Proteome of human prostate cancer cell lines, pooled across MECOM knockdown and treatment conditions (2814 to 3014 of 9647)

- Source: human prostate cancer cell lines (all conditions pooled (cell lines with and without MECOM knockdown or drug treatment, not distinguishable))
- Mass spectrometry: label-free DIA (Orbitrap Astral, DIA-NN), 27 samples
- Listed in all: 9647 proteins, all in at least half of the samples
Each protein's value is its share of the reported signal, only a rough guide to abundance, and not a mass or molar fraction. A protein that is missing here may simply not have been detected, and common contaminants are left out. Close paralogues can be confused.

Vesicle-associated membrane protein 8 (VAMP8) [Q9BV40]: 45 ppm; Fragile X messenger ribonucleoprotein 1 (FMR1) [Q06787]: 45 ppm; Exocyst complex component 7 (EXOC7) [Q9UPT5]: 45 ppm; Huntingtin-interacting protein 1 (HIP1) [O00291]: 45 ppm; Occludin (OCLN) [Q16625]: 45 ppm; Pleckstrin homology domain-containing family O member 2 (PLEKHO2) [Q8TD55]: 45 ppm; Argininosuccinate lyase (ASL) [P04424]: 45 ppm; Regulation of nuclear pre-mRNA domain-containing protein 2 (RPRD2) [Q5VT52]: 45 ppm; Endoplasmic reticulum membrane protein complex subunit 7 (EMC7) [Q9NPA0]: 45 ppm; Paralemmin-1 (PALM) [O75781]: 44 ppm, found in 24 of 27; Insulin receptor substrate 2 (IRS2) [Q9Y4H2]: 44 ppm, found in 24 of 27; Interferon-inducible double-stranded RNA-dependent protein kinase activator A (PRKRA) [O75569]: 44 ppm; Scavenger receptor class B member 1 (SCARB1) [Q8WTV0]: 44 ppm; ADP-ribosylation factor GTPase-activating protein 3 (ARFGAP3) [Q9NP61]: 44 ppm; Large ribosomal subunit protein uL10m (MRPL10) [Q7Z7H8]: 44 ppm; Zinc finger CCCH domain-containing protein 14 (ZC3H14) [Q6PJT7]: 44 ppm; Anaphase-promoting complex subunit 7 (ANAPC7) [Q9UJX3]: 44 ppm; Golgi phosphoprotein 3 (GOLPH3) [Q9H4A6]: 44 ppm; RNA polymerase II subunit A C-terminal domain phosphatase SSU72 (SSU72) [Q9NP77]: 44 ppm; Serine/threonine-protein kinase Nek7 (NEK7) [Q8TDX7]: 44 ppm; BUD13 homolog (BUD13) [Q9BRD0]: 44 ppm; Beta-arrestin-1 (ARRB1) [P49407]: 44 ppm; Serine hydrolase BPHL (BPHL) [Q86WA6]: 44 ppm; Deoxyhypusine hydroxylase (DOHH) [Q9BU89]: 44 ppm.
Oxidized purine nucleoside triphosphate hydrolase (NUDT1) [P36639]: 44 ppm; RanBP2-like and GRIP domain-containing protein 4 (RGPD4) [Q7Z3J3]: 44 ppm; Echinoderm microtubule-associated protein-like 2 (EML2) [O95834]: 44 ppm; BolA-like protein 1 (BOLA1) [Q9Y3E2]: 44 ppm; Ras-related protein Rab-27B (RAB27B) [O00194]: 44 ppm; Ras-related protein Rab-33B (RAB33B) [Q9H082]: 44 ppm; Exosome complex component RRP43 (EXOSC8) [Q96B26]: 44 ppm; Ribosomal protein eS27-like (RPS27L) [Q71UM5]: 44 ppm; Rho guanine nucleotide exchange factor 7 (ARHGEF7) [Q14155]: 44 ppm; Disco-interacting protein 2 homolog B (DIP2B) [Q9P265]: 44 ppm; Developmentally-regulated GTP-binding protein 2 (DRG2) [P55039]: 44 ppm; Poly [ADP-ribose] polymerase 2 (PARP2) [Q9UGN5]: 44 ppm; Protein transport protein Sec24A (SEC24A) [O95486]: 44 ppm; Ataxin-2 (ATXN2) [Q99700]: 44 ppm; DNA replication complex GINS protein PSF1 (GINS1) [Q14691]: 44 ppm; Echinoderm microtubule-associated protein-like 4 (EML4) [Q9HC35]: 44 ppm; Isoaspartyl peptidase/L-asparaginase (ASRGL1) [Q7L266]: 44 ppm; Bcl-2-like protein 13 (BCL2L13) [Q9BXK5]: 44 ppm; OCIA domain-containing protein 2 (OCIAD2) [Q56VL3]: 44 ppm; Ubiquitin-conjugating enzyme E2 R1 (CDC34) [P49427]: 43 ppm; Protein transport protein Sec24D (SEC24D) [O94855]: 43 ppm; Peptidyl-prolyl cis-trans isomerase G (PPIG) [Q13427]: 43 ppm; Dynactin subunit 3 (DCTN3) [O75935]: 43 ppm; Rho guanine nucleotide exchange factor 1 (ARHGEF1) [Q92888]: 43 ppm.
General transcription factor 3C polypeptide 3 (GTF3C3) [Q9Y5Q9]: 43 ppm; Notchless protein homolog 1 (NLE1) [Q9NVX2]: 43 ppm; Fatty acyl-CoA reductase 1 (FAR1) [Q8WVX9]: 43 ppm; Ganglioside-induced differentiation-associated protein 1 (GDAP1) [Q8TB36]: 43 ppm; Protein PAT1 homolog 1 (PATL1) [Q86TB9]: 43 ppm; RNA polymerase II elongation factor ELL (ELL) [P55199]: 43 ppm; Fructosamine-3-kinase (FN3K) [Q9H479]: 43 ppm, found in 18 of 27; Ribosomal RNA-processing protein 8 (RRP8) [O43159]: 43 ppm; E3 ubiquitin-protein ligase ZNF598 (ZNF598) [Q86UK7]: 43 ppm; Thioredoxin, mitochondrial (TXN2) [Q99757]: 43 ppm; Gem-associated protein 4 (GEMIN4) [P57678]: 43 ppm; Cingulin (CGN) [Q9P2M7]: 43 ppm; Glycine dehydrogenase (decarboxylating), mitochondrial (GLDC) [P23378]: 43 ppm; AP-2 complex subunit alpha-2 (AP2A2) [O94973]: 43 ppm; Fanconi-associated nuclease 1 (FAN1) [Q9Y2M0]: 43 ppm; Polyhomeotic-like protein 2 (PHC2) [Q8IXK0]: 43 ppm; Axin interactor, dorsalization-associated protein (AIDA) [Q96BJ3]: 43 ppm; Transcription initiation factor IIE subunit beta (GTF2E2) [P29084]: 43 ppm; Syntaxin-binding protein 1 (STXBP1) [P61764]: 43 ppm; Sulfiredoxin-1 (SRXN1) [Q9BYN0]: 43 ppm; Reticulocalbin-3 (RCN3) [Q96D15]: 43 ppm; Mitochondrial coenzyme A diphosphatase NUDT8 (NUDT8) [Q8WV74]: 43 ppm; Endoplasmic reticulum-Golgi intermediate compartment protein 3 (ERGIC3) [Q9Y282]: 43 ppm; Coactosin-like protein (COTL1) [Q14019]: 43 ppm.
Protein AAR2 homolog (AAR2) [Q9Y312]: 43 ppm; Sulfhydryl oxidase 2 (QSOX2) [Q6ZRP7]: 43 ppm; WASH complex subunit 3 (WASHC3) [Q9Y3C0]: 43 ppm; HBS1-like protein (HBS1L) [Q9Y450]: 43 ppm; E3 ubiquitin-protein ligase RING1 (RING1) [Q06587]: 43 ppm; Protein SDA1 homolog (SDAD1) [Q9NVU7]: 43 ppm; Serine dehydratase-like (SDSL) [Q96GA7]: 43 ppm; Golgin subfamily A member 2 (GOLGA2) [Q08379]: 43 ppm; Lipid scramblase CLPTM1L (CLPTM1L) [Q96KA5]: 43 ppm; Protein OS-9 (OS9) [Q13438]: 43 ppm; 3-oxoacyl-[acyl-carrier-protein] reductase (CBR4) [Q8N4T8]: 43 ppm; CD2 antigen cytoplasmic tail-binding protein 2 (CD2BP2) [O95400]: 43 ppm; Targeting protein for Xklp2 (TPX2) [Q9ULW0]: 43 ppm; Golgi-associated PDZ and coiled-coil motif-containing protein (GOPC) [Q9HD26]: 43 ppm; Zinc transporter 7 (SLC30A7) [Q8NEW0]: 43 ppm; Putative divalent cation/proton antiporter TMEM165 (TMEM165) [Q9HC07]: 43 ppm; Tumor protein D53 (TPD52L1) [Q16890]: 43 ppm; RNA-binding protein 27 (RBM27) [Q9P2N5]: 43 ppm; E3 ubiquitin-protein ligase UBR5 (UBR5) [O95071]: 43 ppm; Coronin-1A (CORO1A) [P31146]: 43 ppm; FAST kinase domain-containing protein 2, mitochondrial (FASTKD2) [Q9NYY8]: 43 ppm; BAG family molecular chaperone regulator 1 (BAG1) [Q99933]: 43 ppm; Geranylgeranyl transferase type-2 subunit beta (RABGGTB) [P53611]: 43 ppm; Selenocysteine-specific elongation factor (EEFSEC) [P57772]: 43 ppm.
Rho-related GTP-binding protein RhoG (RHOG) [P84095]: 43 ppm; Diphthine methyl ester synthase (DPH5) [Q9H2P9]: 43 ppm; Epidermal growth factor receptor substrate 15-like 1 (EPS15L1) [Q9UBC2]: 43 ppm; Zinc-regulated GTPase metalloprotein activator 1B (ZNG1B) [Q8IUF1]: 43 ppm; Stromal cell-derived factor 2-like protein 1 (SDF2L1) [Q9HCN8]: 43 ppm; Dihydroorotate dehydrogenase (quinone), mitochondrial (DHODH) [Q02127]: 43 ppm; Myeloid-associated differentiation marker (MYADM) [Q96S97]: 42 ppm; Rhomboid domain-containing protein 2 (RHBDD2) [Q6NTF9]: 42 ppm; GRB10-interacting GYF protein 2 (GIGYF2) [Q6Y7W6]: 42 ppm; Golgi membrane protein 1 (GOLM1) [Q8NBJ4]: 42 ppm; MMS19 nucleotide excision repair protein homolog (MMS19) [Q96T76]: 42 ppm; Inner nuclear membrane protein Man1 (LEMD3) [Q9Y2U8]: 42 ppm; NAD kinase 2, mitochondrial (NADK2) [Q4G0N4]: 42 ppm; DNA mismatch repair protein Mlh1 (MLH1) [P40692]: 42 ppm; Brefeldin A-inhibited guanine nucleotide-exchange protein 3 (ARFGEF3) [Q5TH69]: 42 ppm; Dehydrogenase/reductase SDR family member 7B (DHRS7B) [Q6IAN0]: 42 ppm; Fructose-2,6-bisphosphatase TIGAR (TIGAR) [Q9NQ88]: 42 ppm; Large ribosomal subunit protein mL63 (MRPL57) [Q9BQC6]: 42 ppm; Mortality factor 4-like protein 1 (MORF4L1) [Q9UBU8]: 42 ppm; Zinc finger CCCH domain-containing protein 18 (ZC3H18) [Q86VM9]: 42 ppm; Zinc finger protein 512 (ZNF512) [Q96ME7]: 42 ppm; Chitobiosyldiphosphodolichol beta-mannosyltransferase (ALG1) [Q9BT22]: 42 ppm; NAD(P)H dehydrogenase [quinone] 1 (NQO1) [P15559]: 42 ppm; Sterol O-acyltransferase 1 (SOAT1) [P35610]: 42 ppm.
FLYWCH family member 2 (FLYWCH2) [Q96CP2]: 42 ppm; Negative elongation factor A (NELFA) [Q9H3P2]: 42 ppm; V-type proton ATPase subunit S1 (ATP6AP1) [Q15904]: 42 ppm; ATP synthase mitochondrial F1 complex assembly factor 1 (ATPAF1) [Q5TC12]: 42 ppm; Protein farnesyltransferase/geranylgeranyltransferase type-1 subunit alpha (FNTA) [P49354]: 42 ppm; Thioredoxin reductase 2, mitochondrial (TXNRD2) [Q9NNW7]: 42 ppm; Regulatory-associated protein of mTOR (RPTOR) [Q8N122]: 42 ppm; Nondiscriminating glutamyl-tRNA synthetase EARS2, mitochondrial (EARS2) [Q5JPH6]: 42 ppm; Large ribosomal subunit protein bL33m (MRPL33) [O75394]: 42 ppm; Cyclin-K (CCNK) [O75909]: 42 ppm; Pleckstrin homology domain-containing family F member 2 (PLEKHF2) [Q9H8W4]: 42 ppm; Ubiquitin-conjugating enzyme E2 D1 (UBE2D1) [P51668]: 42 ppm; DNA-directed RNA polymerases I, II, and III subunit RPABC4 (POLR2K) [P53803]: 42 ppm; Early endosome antigen 1 (EEA1) [Q15075]: 42 ppm; Protein Hook homolog 1 (HOOK1) [Q9UJC3]: 42 ppm; Deoxycytidylate deaminase (DCTD) [P32321]: 42 ppm; Plasminogen receptor (KT) (PLGRKT) [Q9HBL7]: 42 ppm; Exocyst complex component 4 (EXOC4) [Q96A65]: 42 ppm; Heparan sulfate 2-O-sulfotransferase 1 (HS2ST1) [Q7LGA3]: 41 ppm; Rab11 family-interacting protein 1 (RAB11FIP1) [Q6WKZ4]: 41 ppm; Integrator complex subunit 3 (INTS3) [Q68E01]: 41 ppm; Serine/threonine-protein kinase PRP4 homolog (PRP4K) [Q13523]: 41 ppm; Damage-control phosphatase ARMT1 (ARMT1) [Q9H993]: 41 ppm; Retinoblastoma-binding protein 5 (RBBP5) [Q15291]: 41 ppm.
Choline transporter-like protein 1 (SLC44A1) [Q8WWI5]: 41 ppm; Protein IWS1 homolog (IWS1) [Q96ST2]: 41 ppm; Polycomb complex protein BMI-1 (BMI1) [P35226]: 41 ppm; Isochorismatase domain-containing protein 2 (ISOC2) [Q96AB3]: 41 ppm; 3-hydroxyisobutyryl-CoA hydrolase, mitochondrial (HIBCH) [Q6NVY1]: 41 ppm; Tissue alpha-L-fucosidase (FUCA1) [P04066]: 41 ppm; Unconventional myosin-X (MYO10) [Q9HD67]: 41 ppm; UBX domain-containing protein 4 (UBXN4) [Q92575]: 41 ppm; Beta-centractin (ACTR1B) [P42025]: 41 ppm; Polypyrimidine tract-binding protein 3 (PTBP3) [O95758]: 41 ppm; Cytosolic iron-sulfur assembly component 2A (CIAO2A) [Q9H5X1]: 41 ppm; SLC35A4 upstream open reading frame protein (SLC35A4) [L0R6Q1]: 41 ppm; Immunoglobulin-binding protein 1 (IGBP1) [P78318]: 41 ppm; Telomeric repeat-binding factor 2 (TERF2) [Q15554]: 41 ppm; MICOS complex subunit MIC27 (APOOL) [Q6UXV4]: 41 ppm; Large ribosomal subunit protein uL30m (MRPL30) [Q8TCC3]: 41 ppm; Ubiquitin-conjugating enzyme E2 Q1 (UBE2Q1) [Q7Z7E8]: 41 ppm; Conserved oligomeric Golgi complex subunit 5 (COG5) [Q9UP83]: 41 ppm; Coiled-coil domain-containing protein 137 (CCDC137) [Q6PK04]: 41 ppm; Ras-related protein Rab-3A (RAB3A) [P20336]: 41 ppm; Neural cell adhesion molecule 2 (NCAM2) [O15394]: 41 ppm; Surfeit locus protein 2 (SURF2) [Q15527]: 41 ppm; Sideroflexin-3 (SFXN3) [Q9BWM7]: 41 ppm; Deoxynucleotidyltransferase terminal-interacting protein 1 (DNTTIP1) [Q9H147]: 41 ppm.
Dehydrogenase/reductase SDR family member 6 (BDH2) [Q9BUT1]: 41 ppm; Uridine-cytidine kinase-like 1 (UCKL1) [Q9NWZ5]: 41 ppm; AP-3 complex subunit mu-1 (AP3M1) [Q9Y2T2]: 41 ppm; 2-aminoethanethiol dioxygenase (ADO) [Q96SZ5]: 41 ppm; Golgi SNAP receptor complex member 1 (GOSR1) [O95249]: 41 ppm; Kinesin-like protein KIF11 (KIF11) [P52732]: 41 ppm; Microtubule-actin cross-linking factor 1, isoforms 1/2/3/4/5 (MACF1) [Q9UPN3]: 41 ppm; SH2/SH3 adapter protein NCK1 (NCK1) [P16333]: 41 ppm; WD repeat-containing protein 70 (WDR70) [Q9NW82]: 41 ppm; Striatin-3 (STRN3) [Q13033]: 41 ppm; Testis-expressed protein 10 (TEX10) [Q9NXF1]: 41 ppm; 1-phosphatidylinositol 4,5-bisphosphate phosphodiesterase beta-4 (PLCB4) [Q15147]: 41 ppm; Coatomer subunit gamma-2 (COPG2) [Q9UBF2]: 41 ppm; SAP30-binding protein (SAP30BP) [Q9UHR5]: 40 ppm; Golgi SNAP receptor complex member 2 (GOSR2) [O14653]: 40 ppm; Alpha-1,6-mannosyl-glycoprotein 2-beta-N-acetylglucosaminyltransferase (MGAT2) [Q10469]: 40 ppm; Iron-sulfur cluster assembly enzyme ISCU (ISCU) [Q9H1K1]: 40 ppm; Rabankyrin-5 (ANKFY1) [Q9P2R3]: 40 ppm; Rab-like protein 3 (RABL3) [Q5HYI8]: 40 ppm; Evolutionarily conserved signaling intermediate in Toll pathway, mitochondrial (ECSIT) [Q9BQ95]: 40 ppm; Signal recognition particle 19 kDa protein (SRP19) [P09132]: 40 ppm; Cytosolic iron-sulfur assembly component 2B (CIAO2B) [Q9Y3D0]: 40 ppm; Pre-mRNA-splicing factor SYF1 (XAB2) [Q9HCS7]: 40 ppm; Polynucleotide 5'-hydroxyl-kinase NOL9 (NOL9) [Q5SY16]: 40 ppm.
Transmembrane protein 87A (TMEM87A) [Q8NBN3]: 40 ppm; Disintegrin and metalloproteinase domain-containing protein 15 (ADAM15) [Q13444]: 40 ppm; Death-associated protein 1 (DAP) [P51397]: 40 ppm; Protein max (MAX) [P61244]: 40 ppm; FAD-dependent oxidoreductase domain-containing protein 1 (FOXRED1) [Q96CU9]: 40 ppm; Mitochondrial antiviral-signaling protein (MAVS) [Q7Z434]: 40 ppm; Ephrin type-B receptor 4 (EPHB4) [P54760]: 40 ppm; Fidgetin-like protein 1 (FIGNL1) [Q6PIW4]: 40 ppm; DNA primase large subunit (PRIM2) [P49643]: 40 ppm.